RTL8C – Retrotransposon Gag-like protein 8C in Homo sapiens

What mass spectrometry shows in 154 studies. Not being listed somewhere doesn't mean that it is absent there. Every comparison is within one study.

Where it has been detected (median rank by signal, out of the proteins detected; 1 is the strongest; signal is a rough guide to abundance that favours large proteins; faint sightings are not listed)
- Hs 578T cells: #1400 of 5500 (1 study)
- RCC4 cells: #1700 of 6300 (1 study)
- prostate cancer cells: #2600 of 9600 (1 study)
- H1299 cells: #2100 of 5900 (2 studies, 2000 to 2200)
- medulloblastoma: #2500 of 8200 (1 study)
- medulloblastoma tumor: #2600 of 8300 (1 study)
- cardiac microtissue: #1700 of 3300 (1 study)
- iPSC-derived cardiomyocytes: #2900 of 8800 (2 studies, 2300 to 3500)
- brain organoids (Homo sapiens with Oropouche virus): #2200 of 5200 (1 study)
- HAP1 cells: #2800 of 7900 (4 studies, 1900 to 4600)
- HFFF-TERT fibroblasts (Homo sapiens with human cytomegalovirus): #2400 of 5800 (1 study)
- melanoma cells: #2800 of 7400 (1 study)
- SK-OV-3 cells: #2400 of 4900 (1 study)
- HEK293 cells: #3000 of 7300 (10 studies, middle half 2800 to 3400)
- SUM159PT cells: #2700 of 5600 (3 studies, 2100 to 3700)
- IGROV1 cells: #2600 of 5200 (1 study)
- brainstem organoids: #2000 of 3000 (1 study)
- ovarian tumor: #3400 of 8900 (1 study)
- OECM-1 cells: #3000 of 6700 (1 study)
- Huh7 cells: #3200 of 7900 (2 studies, 1600 to 4900)
- HepG2 cells: #3300 of 8200 (4 studies, 2000 to 5400)
- differentiated neural progenitor cells: #2900 of 5900 (1 study)
- iPSC-derived midbrain progenitor cells: #3100 of 6700 (1 study)
- OVSAHO cells: #2700 of 5000 (1 study)
- hESC-derived organoids: #3300 of 7200 (1 study)
- MCF-7 cells: #3300 of 7000 (4 studies, 790 to 4600)
- pancreatic duct-like organoids: #2500 of 3900 (1 study)
- MDA-MB-468 cells: #3000 of 5600 (1 study)
- temporal cortex: #3000 of 5300 (1 study)
- hippocampal graft (Homo sapiens with Mus musculus): #3600 of 7600 (1 study)
- pancreatic stellate cells: #2700 of 4200 (1 study)
- stem cell-derived cardiomyocyte aggregates: #2600 of 4000 (1 study)
- BT-549 cells: #3000 of 5200 (2 studies, 2000 to 4000)
- occipital artery: #2700 of 4200 (1 study)
- pancreatic islets: #3500 of 6900 (1 study)
- cortical organoids: #2900 of 4800 (1 study)
- myotubes: #3000 of 4800 (1 study)
- cholangiocytes: #3700 of 7500 (1 study)
- neural stem cells: #4000 of 8400 (2 studies, 3100 to 4900)
- MDA-MB-231 cells: #3700 of 7000 (7 studies, 1700 to 5000)
- heart left ventricle: #3600 of 6800 (2 studies, 2600 to 4700)
- HFFF-TERT fibroblasts: #3300 of 5700 (1 study)
- LP-1 cells: #4000 of 8100 (1 study)
- iPSC-derived astrocytes: #3700 of 6800 (2 studies, 2900 to 4400)
- dermal fibroblasts: #3400 of 5700 (5 studies, 2200 to 3600)
- fibroblasts: #3700 of 6800 (1 study)
- umbilical vein endothelial cells: #3400 of 5900 (3 studies, 980 to 3800)
- cultured adipocytes: #3500 of 6000 (1 study)
- BJ-5ta cells: #3600 of 6400 (1 study)
- MCF10A cells: #3800 of 7200 (3 studies, 3700 to 3900)
- placenta barrier model: #3800 of 7000 (1 study)
- EBC-1 cells: #3900 of 7100 (1 study)
- EA.hy926 cells: #4100 of 7900 (2 studies, 3700 to 4500)
- HFFF2 cells: #3800 of 6700 (1 study)
- brain microvascular endothelial cells: #3300 of 4900 (1 study)
- iPSC-derived neurons: #4100 of 7500 (2 studies, 2900 to 5300)
- CA1 region of hippocampus: #3500 of 5300 (1 study)
- HUVEC: #3900 of 6500 (1 study)
- cerebral organoids: #4100 of 7300 (2 studies, 3800 to 4400)
- hippocampus: #3500 of 5300 (1 study)
- MelJuSo cells: #4000 of 6700 (1 study)
- T47D cells: #4000 of 6900 (1 study)
- A549 cells: #4400 of 8100 (3 studies, 3200 to 5100)
- articular chondrocytes: #4100 of 7200 (1 study)
- interventricular septum: #3600 of 5400 (1 study)
- pericytes (Homo sapiens with Human immunodeficiency virus 1 with Severe acute respiratory syndrome coronavirus 2): #4000 of 6500 (1 study)
- HT-1080 cells: #4700 of 8900 (1 study)
- OPM-2 cells: #4500 of 8100 (1 study)
- breast: #4300 of 7300 (1 study)
- GSC456 glioblastoma stem cells: #4200 of 7000 (1 study)
- THP-1 macrophages: #3700 of 5500 (1 study)
- iPSC-derived astrocytes (Homo sapiens with JC polyomavirus): #4400 of 7600 (1 study)
- MDA-MB-231-LM2 cells: #3800 of 5600 (1 study)
- OVCAR-8 cells: #3900 of 6000 (1 study)
- MRC-5 cells (Homo sapiens with Simian adenovirus Y25 with Severe acute respiratory syndrome coronavirus 2): #3900 of 5900 (1 study)
- induced pluripotent stem cells: #4700 of 8700 (2 studies, 4600 to 4800)
- iPSC-derived neuronal cells: #4400 of 7600 (1 study)
- MRC-5 cells: #4000 of 5900 (1 study)
- induced hepatocytes: #4000 of 5900 (1 study)
- pericytes (Homo sapiens with Severe acute respiratory syndrome coronavirus 2): #4200 of 6500 (1 study)
- bone marrow mesenchymal stem cells: #4400 of 7100 (1 study)
- glioma stem cells: #4800 of 8500 (2 studies, 4400 to 5300)
- breast tumor: #4300 of 6700 (1 study)
- PSN1 cells: #5000 of 8900 (1 study)
- T-REx-293 cells: #5000 of 8900 (1 study)
- white matter: #4500 of 6900 (1 study)
- pericytes: #4400 of 6500 (1 study)
- SH-SY5Y cells: #4700 of 7300 (4 studies, 3000 to 5100)
- osteoblasts: #4600 of 7100 (1 study)
- osteosarcoma cells: #4700 of 7100 (1 study)
- QBI-293 cells: #4700 of 7000 (1 study)
- iPSC-derived neural cells: #5100 of 8300 (1 study)
- Huh7 cells (Homo sapiens with Severe acute respiratory syndrome coronavirus 2): #4900 of 7600 (1 study)
- PANC-1 cells: #5200 of 8200 (2 studies, 5100 to 5200)
- H441 cells: #5000 of 7700 (2 studies, 5000 to 5100)
- IMR-90 cells: #5000 of 7500 (1 study)
- HMC3 cells: #5200 of 8100 (2 studies, 5000 to 5400)
- BE(2)-C cells: #5100 of 7400 (1 study)
- 293T cells: #5300 of 7600 (1 study)
- 293T cells (Homo sapiens with Severe acute respiratory syndrome coronavirus 2): #5300 of 7600 (1 study)
- KCNR cells: #5700 of 8700 (1 study)
- prefrontal cortex: #5700 of 8500 (1 study)
- Mast97 cells: #5700 of 8700 (1 study)
- colorectal tumor: #6200 of 10000 (1 study)
- cultured cancer cells: #5700 of 8300 (1 study)
- head and neck squamous cell carcinoma tumor: #6200 of 9200 (1 study)

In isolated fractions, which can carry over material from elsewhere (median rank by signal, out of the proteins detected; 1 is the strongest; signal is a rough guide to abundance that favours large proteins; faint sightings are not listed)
- IMR-90 cells, soluble fraction: #960 of 7100 (1 study)
- IMR-90 cells, insoluble fraction: #1800 of 7300 (1 study)

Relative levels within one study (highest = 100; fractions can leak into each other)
- central nervous system cancer cell lines 100, thyroid cancer cells 93, soft tissue cancer cell lines 64, ovary cancer cell lines 55, down to haematopoietic and lymphoid cancer cell lines 28
- SH-4 cells 100, RPMI-7951 cells 60, G-361 cells 57, SK-MEL-1 cells 44, down to SK-MEL-3 cells 23
- COG-LL-356h cells 100, CCRF-SB cells 71, PF-382 cells 67, RPMI-8402 cells 63, down to NALL-1 cells 11
- SNU-387 cells 100, HLE cells 83, SNU-182 cells 78, HLF cells 66, down to HuH-1 cells 17
- SNU-387 cells 100, HLE cells 84, SNU-182 cells 79, HLF cells 67, down to HuH-1 cells 17
- fractions of neural stem cells: cytosol 100, whole 83, nucleus 49

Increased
- doxycycline-induced EWSR1-FLI1 knockdown vs untreated — human A673 Ewing sarcoma cells with doxycycline-inducible EWSR1-FLI1 shRNA — 1.7× (n=3)
- CD44 siRNA knockdown vs control — human BT-20 breast cancer cells — 1.3× (n=3)
- BT-549 triple-negative breast cancer cells vs non-tumorigenic MCF-10A cells — human BT-549 breast cancer cells vs human MCF-10A breast epithelial cells — 8.3× (n=9)
- 90 days of differentiation vs undifferentiated stem cells — human neocortex-derived neuroepithelial stem cell cultures — 2.2× (n=3)
- doxycycline-induced EWSR1-FLI1 knockdown vs untreated — human EW-1 Ewing sarcoma cells with doxycycline-inducible EWSR1-FLI1 shRNA — 1.8× (n=3)
- MG132 (from 2 h after infection) vs no MG132, in vaccinia virus infection at 12 h — human HFFF-TERT fibroblasts — 5.3× (n=3)
- elesclomol with CuCl2 vs vehicle (DMSO) — human HT-1080 fibrosarcoma cells — 1.5× (n=3)
- replicative senescent vs proliferative — NP-40-insoluble fraction of human IMR90 lung fibroblasts — 1.7× (n=4)
- induced hepatocytes vs iPSCs, both control — induced hepatocytes differentiated from human iPSCs in culture vs human induced pluripotent stem cells — 1.7× (n=5)
- Ngn2-induced neurons (18 days) vs hiPSCs — human hiPSC-derived Ngn2-induced neurons vs human hiPSCs — 5× (n=2)
- day 60 vs day 5 of maturation, wild type — human iPSC-derived cardiomyocytes — 5.1× (n=3)
- day 60 vs day 5 of maturation, cTnC D65A mutant — human iPSC-derived cardiomyocytes — 3.6× (n=3)
- iPSC-derived endothelial cells (day 21) vs undifferentiated iPSCs — human iPSC-derived endothelial cells vs human induced pluripotent stem cells — 3.3× (n=3)
- day 17 of differentiation vs day 0 — human induced pluripotent stem cells differentiated into keratinocytes in culture — 2× (n=5)
- day 7 of neuronal differentiation vs undifferentiated iPSCs — human KOLF2.1J iPSCs differentiated into neurons in culture — 2.1× (n=5)
- day 10 of neuronal differentiation vs undifferentiated iPSCs — human KOLF2.1J iPSCs differentiated into neurons in culture — 3.1× (n=5)
- day 14 of neuronal differentiation vs undifferentiated iPSCs — human KOLF2.1J iPSCs differentiated into neurons in culture — 2.7× (n=5)
- day 21 of neuronal differentiation vs undifferentiated iPSCs — human KOLF2.1J iPSCs differentiated into neurons in culture — 2.2× (n=5)
- day 9 of differentiation vs day 0 iPSCs — human Ff-I01 iPSCs differentiated into hepatocyte-like cells in 2D culture — 1.6× (n=3)
- day 11 of differentiation vs day 0 iPSCs — human Ff-I01 iPSCs differentiated into hepatocyte-like cells in 2D culture — 1.5× (n=3)
- day 13 of differentiation vs day 0 iPSCs — human Ff-I01 iPSCs differentiated into hepatocyte-like cells in 2D culture — 2.6× (n=3)
- day 21 of differentiation vs day 0 iPSCs — human Ff-I01 iPSCs differentiated into hepatocyte-like cells in 2D culture — 2.3× (n=3)
- TGF-β1 (10 days) vs untreated — human MCF10A cells — 1.4× (n=2)
- long-term estrogen deprivation vs parental regular medium — human MCF7 breast cancer cells — 2.5× (n=3)
- MDA-MB-231 triple-negative breast cancer cells vs non-tumorigenic MCF-10A cells — human MDA-MB-231 breast cancer cells vs human MCF-10A breast epithelial cells — 6.6× (n=9)
- formalin-fixed paraffin-embedded vs fresh frozen preservation — WHO grade I meningioma tumour tissue from patients — 5.5× (n=8)
- sotorasib (5 days) vs DMSO — human pancreatic ductal adenocarcinoma cells — 1.9× (n=3)
- JWJ-01-306 (5 days) vs DMSO — human pancreatic ductal adenocarcinoma cells — 1.8× (n=3)
- JNJ-64619178 plus indisulam (96 h) vs DMSO — human PSN1 pancreatic cancer cells — 1.6× (n=8)
- doxycycline-induced EWSR1-FLI1 knockdown vs untreated — human RD-ES Ewing sarcoma cells with doxycycline-inducible EWSR1-FLI1 shRNA — 1.6× (n=3)
- day 18 vs day 0 of neuronal induction, 2D culture — human ReNcell neural stem cells differentiated into neurons — 1.7× (n=2)
- day 8 vs day 0 of neuronal induction, 3D culture — human ReNcell neural stem cells differentiated into neurons — 1.5× (n=2)
- doxycycline-induced EWSR1-FLI1 knockdown vs untreated — human RH-1 Ewing sarcoma cells with doxycycline-inducible EWSR1-FLI1 shRNA — 1.8× (n=3)
- 10 µM TBBPS vs DMSO (8 days) — in vitro differentiated human SGBS adipocytes — 1.7× (n=4)
- 10 µM TCBPA vs DMSO (8 days) — in vitro differentiated human SGBS adipocytes — 1.6× (n=4)
- differentiated vs undifferentiated, wild type — human SH-SY5Y neuroblastoma cells — 2.1× (n=3)
- FT671 vs DMSO, undifferentiated — human SH-SY5Y neuroblastoma cells — 1.8× (n=3)
- retinoic acid then retinoic acid plus TPA in 10% FBS for 6 days vs undifferentiated — human SH-SY5Y neuroblastoma cells — 1.7× (n=3)
- retinoic acid then retinoic acid plus TPA in 3% FBS for 6 days vs undifferentiated — human SH-SY5Y neuroblastoma cells — 1.8× (n=3)
- doxycycline-induced EWSR1-FLI1 knockdown vs untreated — human SK-ES-1 Ewing sarcoma cells with doxycycline-inducible EWSR1-FLI1 shRNA — 1.6× (n=3)
- temozolomide for 21 days vs untreated — human U251 glioblastoma cells under continuous temozolomide treatment — 1.7× (n=5)

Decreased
- SARS-CoV-2 infection (24 h) vs uninfected — human A549-ACE2 cells — 1.7× (n=2)
- prototypic OROV BeAn infection vs mock — brain organoids derived from human induced pluripotent stem cells — 3.5× (n=3)
- novel reassortant OROV infection vs mock — brain organoids derived from human induced pluripotent stem cells — 3.5× (n=3)
- SARS-CoV-2 infection (24 h) vs mock — human Caco-2 cells — 1.4× (n=3)
- hESC-macrophage engraftment vs no macrophages, day 3 — engineered cardiac microtissues from human embryonic stem cell-derived cardiomyocytes and fibroblasts — 1.5× (n=7)
- HSV-1 infection 36 h vs 0 h — human gingival fibroblasts cultured in vitro — 2.3× (n=3)
- HSV-1 infection 48 h vs 0 h — human gingival fibroblasts cultured in vitro — 1.9× (n=3)
- HSV-1 infection 72 h vs 0 h — human gingival fibroblasts cultured in vitro — 1.8× (n=3)
- auxin-induced UPF1 depletion (15 h) vs DMSO — human HCT116 cells with auxin-inducible degron-tagged UPF1 — 1.7× (n=5)
- auxin-induced UPF1 depletion (18 h) vs DMSO — human HCT116 cells with auxin-inducible degron-tagged UPF1 — 1.8× (n=5)
- auxin-induced UPF1 depletion (24 h) vs DMSO — human HCT116 cells with auxin-inducible degron-tagged UPF1 — 2.2× (n=4)
- MG132 vs untreated, in wild type — cytosolic fraction of human HEK293 cells — 1.7× (n=3)
- miR-34a vs negative control siRNA — human HEK293T cells — 2× (n=5)
- abasic-modified miR-34a vs negative control siRNA — human HEK293T cells — 1.9× (n=5)
- vaccinia virus 8 h vs 18 h mock — human HFFF-TERT fibroblasts — 2.2× (n=3)
- vaccinia virus 18 h vs 18 h mock — human HFFF-TERT fibroblasts — 3.7× (n=3)
- vaccinia virus vs mock, both with AraC for 6 h — human HFFF-TERT fibroblasts — 1.7× (n=3)
- MVA infection (4 h) vs mock-infected — human HFFF-TERT telomerase-immortalised foreskin fibroblasts — 1.9× (n=2)
- MVA infection (8 h) vs mock-infected — human HFFF-TERT telomerase-immortalised foreskin fibroblasts — 2.8× (n=2)
- MVA infection (12 h) vs mock-infected — human HFFF-TERT telomerase-immortalised foreskin fibroblasts — 3.4× (n=2)
- MVA infection (18 h) vs mock-infected — human HFFF-TERT telomerase-immortalised foreskin fibroblasts — 3.7× (n=2)
- MVA infection with cytosine arabinoside (18 h) vs mock-infected — human HFFF-TERT telomerase-immortalised foreskin fibroblasts — 3.5× (n=2)
- narciclasine (24 h) vs DMSO — human HMC3 microglial cells — 1.9× (n=3)
- Torin2 (24 h) vs DMSO — human HMC3 microglial cells — 1.8× (n=3)
- iPSC 201B7 vs parental dermal fibroblasts — human induced pluripotent stem cells 201B7 vs human dermal fibroblasts HDF1388 in culture — 2.3× (n=3)
- co-culture with neural progenitor cells vs spheroids alone — human MCF-7 breast cancer cells FACS-sorted from 3D spheroids — 2.2× (n=4)
- TR-57 (150 nM, 48 h) vs DMSO vehicle — human MDA-MB-231 triple-negative breast cancer cells — 1.6× (n=11)
- diclofenac (6 h) vs untreated — primary human hepatocytes in culture — 4.7× (n=3)
- MVA infection (4 h) vs mock-infected (4 h) — PMA-differentiated human THP-1 macrophages — 2.6× (n=2)
- MVA infection (12 h) vs mock-infected (12 h) — PMA-differentiated human THP-1 macrophages — 6.1× (n=2)
- MVA infection with cytosine arabinoside (12 h) vs mock-infected (12 h) — PMA-differentiated human THP-1 macrophages — 5.9× (n=2)
- heat-inactivated MVA (12 h) vs mock-infected (12 h) — PMA-differentiated human THP-1 macrophages — 1.6× (n=2)
- temozolomide for 10 days vs untreated — human U251 glioblastoma cells under continuous temozolomide treatment — 1.5× (n=5)

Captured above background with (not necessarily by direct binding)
- p62 pull-down vs IgG control, untreated cells — anti-p62 immunoprecipitates from human A549 cells vs IgG control immunoprecipitates from human A549 cells — 3.4× (n=4)
- BirA-TRIM2 wild type vs BirA alone, both with proteasome inhibitor — streptavidin pull-downs of biotinylated AviTag-ubiquitin from human HEK293T cells co-expressing HA-BirA fusions — 2.2× (n=4)
- BirA-TRIM2 C60S dead vs BirA alone, both with proteasome inhibitor — streptavidin pull-downs of biotinylated AviTag-ubiquitin from human HEK293T cells co-expressing HA-BirA fusions — 2.1× (n=4)

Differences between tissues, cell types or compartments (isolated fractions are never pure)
- cultured fibroblasts vs cultured keratinocytes — Homo sapiens — 9.6× higher (n=5)
- HLE cells vs PH5CH hepatocytes — Homo sapiens — 2.2× higher (n=3)
- nucleus vs whole cell input — human neural stem cells — 1.7× lower (n=4)
- nucleus vs cytosol — human neural stem cells — 2.1× lower (n=4)
- islets vs exocrine tissue, non-pregnant — Homo sapiens — 2.2× higher (n=6)